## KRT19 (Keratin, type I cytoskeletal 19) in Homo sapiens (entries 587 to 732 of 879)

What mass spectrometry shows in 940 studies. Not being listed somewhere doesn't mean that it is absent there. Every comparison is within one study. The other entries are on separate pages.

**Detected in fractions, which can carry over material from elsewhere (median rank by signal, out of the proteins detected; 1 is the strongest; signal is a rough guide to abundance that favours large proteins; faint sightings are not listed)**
- HEK293 cells, mitochondria | rank 630 of 5600 (4 studies, 280 to 750)
- MDA-MB-231 cells, culture medium | rank 420 of 2500 (2 studies, 240 to 610)
- HEK293 cells, cytosol | rank 510 of 3500 (1 study)
- PC-3 cells, extracellular vesicles | rank 540 of 3600 (1 study)
- glomerulus, cellular fraction | rank 440 of 2300 (1 study)
- KU812 cells, RNA-binding proteome | rank 350 of 1400 (1 study)
- IMR-90 cells, insoluble fraction | rank 830 of 7300 (1 study)
- K562 cells, NP-40-soluble fraction | rank 720 of 5400 (1 study)
- AGS cells, extracellular vesicles | rank 380 of 1400 (1 study)
- MCF10A cells, extracellular vesicles | rank 470 of 2100 (1 study)
- blood plasma, depleted of abundant proteins | rank 410 of 1400 (3 studies, 220 to 540)
- HEK293 cells, chromatin | rank 760 of 4500 (1 study)
- aorta, anion exchange late peak | rank 470 of 1700 (1 study)
- HEK293 cells, soluble fraction | rank 760 of 4300 (1 study)
- amniotic fluid, extracellular vesicles | rank 750 of 4100 (2 studies, 590 to 910)
- Huh7 cells, cytoplasm | rank 900 of 5700 (1 study)
- LNCaP cells, extracellular vesicles | rank 760 of 3800 (1 study)
- HNSCC cell lines, culture medium | rank 690 of 3000 (1 study)
- K562 cells, mitochondria insoluble fraction | rank 680 of 2700 (1 study)
- liver, low-speed pellet | rank 940 of 3600 (1 study)
- engineered vascular tissue, ECM-enriched extract (guanidine) | rank 1400 of 7800 (1 study)
- naive pluripotent stem cells, chromatin | rank 1300 of 5600 (1 study)

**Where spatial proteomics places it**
- chromatin | CFBE41o- cells
- mitochondrion | NCI-H1568 cells
- actin cytoskeleton, cytosol | HEK293 cells
- plasma membrane | iNeurons

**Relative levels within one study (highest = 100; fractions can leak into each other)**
- RERF-LC-KJ cells 100, ABC-1 cells 52, PC-3 cells 13
- SK-BR-3 cells 100, MCF7 cells 60, LCC2 cells 57, HCC70 cells 49, down to HCC1569 cells 19
- HCC1419 cells 100, T47D cells 84, MCF7 cells 72, SUM149PT cells 45, down to CAL-51 cells 26
- SUM185PE cells 100, HCC1599 cells 88, MDA-MB-468 cells 61, MDA-MB-231 cells 39, down to BT-549 cells 24
- induced pluripotent stem cells 100, cortical neurons 1, neural progenitor cells 1
- embryoid bodies 100, induced pluripotent stem cells 39, foreskin fibroblasts 22
- HT-29 cells 100, induced pluripotent stem cells 20, RKO cells 9
- embryoid bodies 100, embryonic stem cells 21, foreskin fibroblasts 19
- SU.86.86 cells 100, KYSE-270 cells 70, TT cells 18, COR-L24 cells 1
- AsPC-1 cells 100, PL45 cells 74, MIA PaCa-2 cells 9, Hs 766T cells 3
- 2102Ep cells 100, embryonic stem cells 87, foreskin fibroblasts 1
- fractions of trophectoderm stem cells: whole 100, nanovesicles 62, extracellular vesicles 5
- HuH-6 cells 100, SNU-182 cells 61, Hep3B cells 59, Huh7 cells 56, down to SNU-387 cells 5
- MCF7 cells 100, A431 cells 24, NCI-H1975 cells 17, K562 cells 5, down to SK-MEL-147 cells 1
- HPAC cells 100, AsPC-1 cells 59, Panc 10.05 cells 51, SW1990 cells 29, down to MIA PaCa-2 cells 4
- Huh-6 cells 100, SNU-182 cells 61, Hep3B cells 59, Huh7 cells 56, down to SNU-387 cells 5
- NCI-H1975 cells culture medium 100, NCI-H1437 cells culture medium 47, NCI-H23 cells culture medium 3
- PANC-1 cells 100, PANC-1 and stellate cell co-culture 83, pancreatic stellate cells 1
- PANC-1 cells 100, PANC-1 and stellate cell co-culture 92, pancreatic stellate cells 8
- NIH:OVCAR-3 cells 100, CaOV3 cells 70, KURAMOCHI cells 11, SK-OV-3 cells 10, down to OVSAHO cells 1
- gastric tumor tissue 100, gastric tumor stroma 8, gastric tumor tissue immune cells 5
- T47D cells mitochondria 100, MDA-MB-231 cells mitochondria 6, MCF-12F cells mitochondria 1
- K562 cells 100, NOMO-1 cells 8, MOLM-16 cells 6
- MDA-MB-231 cells 100, MCF10A cells 1, BT-549 cells 1
- terminal ileum 100, distal colon 59, proximal colon 41
- fractions of aorta: anion exchange early peak 100, anion exchange late peak 48, whole extract 18
- fractions of MDA-MB-231 cells: small extracellular vesicles 100, blebbisomes 54, motile vesicles 42, large extracellular vesicles 36

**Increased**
- actinomycin D + nutlin-3a vs untreated [human A549 lung carcinoma cells (lysate)]: 2-fold (n=3)
- cisplatin vs dimethylformamide vehicle [human A549 lung carcinoma cells]: 2-fold (n=5)
- 4 Gy ionizing radiation vs unirradiated, both control siRNA [human A549 lung carcinoma cells]: 1.5-fold (n=3)
- term vs second trimester gestation [extracellular vesicles isolated from human amniotic fluid]: 2.4-fold (n=6)
- triple-negative breast tumor vs matched adjacent non-tumor tissue [surgically resected breast tissue from patients with triple-negative breast cancer]: 2.7-fold (n=9)
- p53 and p62 double knockdown vs control shRNA [cultured human cancer cells carrying mutant p53 R273H]: 1.6-fold (n=2)
- 3D bioreactor vs 2D plate culture, exomeres [conditioned medium of human DiFi colorectal cancer cells]: 2.3-fold (n=3)
- 3D bioreactor vs 2D plate culture, supermeres [conditioned medium of human DiFi colorectal cancer cells]: 2.4-fold (n=3)
- embryoid bodies vs iPSCs [embryoid bodies differentiated from human hi12 iPSCs vs human hi12 induced pluripotent stem cells]: 2.5-fold (n=3)
- embryoid body differentiation vs undifferentiated stem cells [embryoid bodies differentiated from human H9 embryonic stem cells vs human H9 embryonic stem cells]: 1.6-fold (n=3)
- embryoid body differentiation vs undifferentiated stem cells [embryoid bodies differentiated from human HS980 embryonic stem cells vs human HS980 embryonic stem cells]: 4.7-fold (n=3)
- UVA irradiation (7 days) vs unirradiated [primary normal human epidermal keratinocytes (NHEK) expanded in culture]: 2.6-fold (n=3)
- Barrett's esophagus vs normal esophagus [esophageal biopsies from humans]: 3.1-fold (n=5)
- neoplastic parenchyma vs histologically healthy acinar parenchyma [microdissected parenchymal regions of pancreas from pancreatic ductal adenocarcinoma patients]: 4.6-fold (n=9)
- 40 µM berberine vs DMSO control [human HCT116 colon cancer cells]: 2.3-fold (n=3, technical repeats)
- ATP5F1B knockout vs wild type [human HEK293 cells]: 2.3-fold (n=3)
- hypoxia (1% O2, 1 week) vs normoxia (21% O2) [human HEK293 wild-type cells]: 2-fold (n=3)
- day 12 of hepatogenic differentiation vs day 0 undifferentiated [human induced pluripotent stem cells undergoing hepatogenic differentiation]: 13-fold (n=4)
- day 12 of HC3X differentiation vs day 0 undifferentiated [human induced pluripotent stem cells undergoing hepatogenic differentiation]: 8.7-fold (n=4)
- day 20 of HC3X differentiation vs day 0 undifferentiated [human induced pluripotent stem cells undergoing hepatogenic differentiation]: 9.8-fold (n=4)
- HNF4A DNA-binding domain deletion vs wild type, at day 16 [immature hepatocytes (day 16 of differentiation) derived from human embryonic stem cells]: 1.9-fold (n=4)
- serum-free substitute vs fetal bovine serum at seeding, 2 weeks culture [3D spheroids of primary human hepatocytes]: 9.7-fold (n=4)
- serum-free substitute vs fetal bovine serum at seeding, 3 weeks culture [3D spheroids of primary human hepatocytes]: 3.7-fold (n=4)
- PHD2 and GSTP1 double knockout vs control [human HT29 colorectal cancer cells]: 2-fold (n=3)
- 8 uM Bortezomib (4 h) vs untreated, proliferative cells [human IMR90 lung fibroblasts]: 1.8-fold (n=4)
- induced hepatocytes vs iPSCs, both control [induced hepatocytes differentiated from human iPSCs in culture vs human induced pluripotent stem cells]: 9.1-fold (n=5)
- day 17 of differentiation vs day 0 [human induced pluripotent stem cells differentiated into keratinocytes in culture]: 19-fold (n=5)
- day 4 of differentiation vs day 0 iPSCs [human Ff-I01 iPSCs differentiated into hepatocyte-like cells in 2D culture]: 7-fold (n=2)
- day 7 of differentiation vs day 0 iPSCs [human Ff-I01 iPSCs differentiated into hepatocyte-like cells in 2D culture]: 12-fold (n=3)
- day 9 of differentiation vs day 0 iPSCs [human Ff-I01 iPSCs differentiated into hepatocyte-like cells in 2D culture]: 15-fold (n=3)
- day 11 of differentiation vs day 0 iPSCs [human Ff-I01 iPSCs differentiated into hepatocyte-like cells in 2D culture]: 14-fold (n=3); this study has 3 more such comparisons
- PMA vs untreated, in SNORD127-inactivated cells [human K562 cells with SNORD127 gene inactivated]: 4.6-fold (n=3)
- PMA vs untreated, in SNORD98-inactivated cells [human K562 cells with SNORD98 gene inactivated]: 4.4-fold (n=4)
- PMA vs untreated, in SNORD91A-inactivated cells [human K562 cells with SNORD91A gene inactivated]: 4.4-fold (n=4)
- CDS2 knockout vs control sgRNA [human K562 leukemia cells]: 2-fold (n=4)
- severe alcohol-related hepatitis vs healthy liver [RIPA-soluble protein fraction of human liver tissue]: 8.3-fold (n=11)
- alcohol-related cirrhosis vs healthy liver [RIPA-soluble protein fraction of human liver tissue]: 4.2-fold (n=11)
- severe alcohol-related hepatitis vs healthy liver [RIPA-insoluble protein fraction of human liver tissue]: 2.8-fold (n=11)
- 10 nM R1881 vs ethanol vehicle [human LNCaP cells grown in charcoal-stripped serum medium]: 1.6-fold (n=3)
- day 15 of differentiation vs day 0, wild type [human LUHMES cells differentiated towards neurons in culture]: quantified only in WT day 15 (n=3)
- fibrotic honeycomb airways vs non-fibrotic control airways [airway cells laser-microdissected from human lung tissue sections]: 1.9-fold (n=6)
- squamous cell carcinoma vs adenocarcinoma [early-stage non-small cell lung cancer tumours]: 1.3-fold (n=32)
- CD44 siRNA knockdown vs control [human MDA-MB-231 breast cancer cells]: 1.4-fold (n=3)
- palbociclib (7 days) vs DMSO, in serum-containing medium [human MDA-MB-231 breast cancer cells]: 3.4-fold (n=2)
- palbociclib (7 days) vs DMSO, serum-free medium for the last 24 h [human MDA-MB-231 breast cancer cells]: 2.5-fold (n=3)
- palbociclib (7 days) vs DMSO [serum-free culture medium of human MDA-MB-231 breast cancer cells]: 2.2-fold (n=3)
- MDA-MB-231 triple-negative breast cancer cells vs non-tumorigenic MCF-10A cells [human MDA-MB-231 breast cancer cells vs human MCF-10A breast epithelial cells]: 280-fold (n=9)
- radioresistant vs parental (radiosensitive) [human MDA-MB-231 triple-negative breast cancer cells]: 8.1-fold (n=3)
- RMC-7977 (168 h) vs DMSO [human PANC-1 pancreatic cancer cells]: 1.9-fold (n=3)
- pancreatic ductal adenocarcinoma vs normal [formalin-fixed paraffin-embedded pancreas tissue from people]: 4.3-fold (n=9)
- day 59 duct-like organoids vs day 13 pancreatic progenitors [pancreatic cells differentiated in vitro from human embryonic stem cell line HUES8]: 1.8-fold (n=3)
- 500 nM brequinar (7 days) vs DMSO [human PaTu-8902 pancreatic cancer cells]: 2.1-fold (n=3)
- 5 uM brequinar (7 days) vs DMSO [human PaTu-8902 pancreatic cancer cells]: 2.5-fold (n=3)
- long-term zinc treatment vs untreated [human PC-3 prostate cancer cells]: 2-fold (n=3)
- PC3 prostate cancer cells vs benign RWPE-1 cells, both in MEM [human PC3 prostate cancer cells vs human RWPE-1 benign prostate epithelial cells]: 1.5-fold (n=3)
- 12 h after enzymatic dissociation vs undissociated monolayer [human induced pluripotent stem cell-derived retinal pigment epithelium monolayers]: 1.5-fold (n=3)
- 48 h after enzymatic dissociation vs undissociated monolayer [human induced pluripotent stem cell-derived retinal pigment epithelium monolayers]: 1.5-fold (n=3)
- 10 µM TBBPA vs DMSO (8 days) [in vitro differentiated human SGBS adipocytes]: 1.9-fold (n=4)
- 10 µM TCBPA vs DMSO (8 days) [in vitro differentiated human SGBS adipocytes]: 1.5-fold (n=4)
- ELX/TEZ/IVA treatment vs baseline before treatment [sputum of people with cystic fibrosis]: 2.6-fold (n=23)
- hypoxia vs normoxia, both at pH 6.4 [human SW1222 colorectal cancer cells]: 1.6-fold (n=3)
- Pladienolide B (1.5 nM, 48 h) vs untreated [human SW620 colorectal adenocarcinoma cells]: 1.4-fold (n=3)
- 2% DMSO vs N2B27 medium without DMSO [human naive pluripotent stem cells differentiated in 2D culture toward trophectoderm]: 4.8-fold
- 1 nM R1881 for 14 h vs DMSO [human VCaP prostate cancer cells after 2 days in hormone-deprived medium]: 1.6-fold (n=3)
- 1 nM R1881 for 28 h vs DMSO [human VCaP prostate cancer cells after 2 days in hormone-deprived medium]: 2.5-fold (n=3)
- osteoblastic vs osteolytic prostate cancer bone metastasis [decalcified lumbar vertebral cancellous bone from human cadavers]: 1.6-fold (n=14)
- TA shRNA knockdown vs wild type (10 days) [human WaGa Merkel cell carcinoma cells]: 1.6-fold (n=3)

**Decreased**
- long-term zinc treatment vs untreated [human 22Rv1 prostate cancer cells]: 4.4-fold (n=3)
- 22Rv1 prostate cancer cells vs benign RWPE-1 cells, both in MEM [human 22Rv1 prostate cancer cells vs human RWPE-1 benign prostate epithelial cells]: 15-fold (n=3)
- adipogenic differentiation (14 days) vs undifferentiated [human bone marrow-derived mesenchymal stromal cells expanded in culture]: 4.8-fold (n=5)
- 3D culture vs 2D culture [human C3A hepatocellular carcinoma cells]: 8.4-fold (n=3)
- day 25 vs day 0 of differentiation [human cerebral organoids derived from stem cells]: 2.6-fold (n=4)
- day 43 vs day 0 of differentiation [human cerebral organoids derived from stem cells]: 3.9-fold (n=4)
- day 70 vs day 0 of differentiation [human cerebral organoids derived from stem cells]: 3.8-fold (n=4)
- day 120 vs day 0 of differentiation [human cerebral organoids derived from stem cells]: 3.6-fold (n=4)
- colon tumour vs non-tumour mucosa [extracellular vesicles isolated from the interstitium of human colon tissue]: 3-fold (n=10)
- 1% O2 vs 20% O2 for 7 days [primary human coronary artery endothelial cells cultured for 7 days]: 2-fold (n=5)
- cortical organoids (IDMA medium) vs undifferentiated iPSCs [10-week cortical organoids differentiated from human induced pluripotent stem cells vs human induced pluripotent stem cells (UCLiOO017-A-1 line)]: 23-fold (n=3)
- cortical organoids (BrainPhys medium) vs undifferentiated iPSCs [10-week cortical organoids differentiated from human induced pluripotent stem cells vs human induced pluripotent stem cells (UCLiOO017-A-1 line)]: 24-fold (n=3)
- STOML2 knockout vs wild type [mitochondria isolated from cultured human cells]: 2-fold (n=3)
- DRESS vs healthy skin [pan-cytokeratin-positive keratinocytes laser-microdissected from FFPE skin biopsies of people]: 1.8-fold (n=5)
- STIL vs FOXJ1-negative epithelium [laser-microdissected epithelial cells from human fallopian tube lesions and high-grade serous carcinoma]: 1.8-fold (n=8)
- p53 signature vs FOXJ1-negative epithelium [laser-microdissected epithelial cells from human fallopian tube lesions and high-grade serous carcinoma]: 1.9-fold (n=5)
- BRG1 knockout after 8 months vs early time point [human HCT116 colorectal cancer cells]: 1.5-fold (n=2)
- L444P GCase overexpression vs empty vector [human Flp-In T-REx HEK293 cells inducibly expressing V5-FLAG-tagged GCase or empty vector]: 2.3-fold (n=2)
- FLAG-UPF3A overexpression vs wild type [human HEK293 cells]: 1.7-fold (n=4)
- HCMV infection (72 h) vs mock, in ZAP knockout cells [human HFF-1 foreskin fibroblasts]: 1.5-fold (n=4)
- replicative senescent vs proliferative [NP-40-insoluble fraction of human IMR90 lung fibroblasts]: 13-fold (n=4)
- replicative senescent vs proliferative, both ATP-supplemented [NP-40-insoluble fraction of human IMR90 lung fibroblasts]: 11-fold (n=4)
- Inflachromene (5 days) vs untreated [proliferative early-passage human IMR90 lung fibroblasts]: 2.9-fold (n=3)
- DMAG-17 (3 days) vs untreated [proliferative early-passage human IMR90 lung fibroblasts]: 1.5-fold (n=3)
- serum starvation (0.01% FBS, 1 day) vs complete medium [proliferative early-passage human IMR90 lung fibroblasts]: 1.5-fold (n=3)
- hydrogen peroxide (2 h, lysed 24 h later) vs untreated [proliferative early-passage human IMR90 lung fibroblasts]: 1.5-fold (n=3)